SPCP1E11.10, Ankyrin repeat-containing protein P1E11.10, Schizosaccharomyces pombe

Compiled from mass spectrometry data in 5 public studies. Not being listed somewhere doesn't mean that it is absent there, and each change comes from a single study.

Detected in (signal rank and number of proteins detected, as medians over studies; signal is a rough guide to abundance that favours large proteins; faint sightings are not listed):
cultured cells: no. 1500 of 2300 (3 studies, 590 to 1600)

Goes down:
Schizosaccharomyces pombe whole-cell lysates | phosphate-free medium for 4 h vs before starvation | 1.5x
Schizosaccharomyces pombe whole-cell lysates | phosphate-free medium for 8 h vs before starvation | 2.3x
Schizosaccharomyces pombe whole-cell lysates | phosphate-free medium for 12 h vs before starvation | 2.8x
Schizosaccharomyces pombe whole-cell lysates | phosphate-free medium for 24 h vs before starvation | 3.7x
culture medium of Schizosaccharomyces pombe cells grown in defined synthetic medium for 12 h | phosphate starvation for 12 h vs phosphate-replete medium | 2.3x (n=3)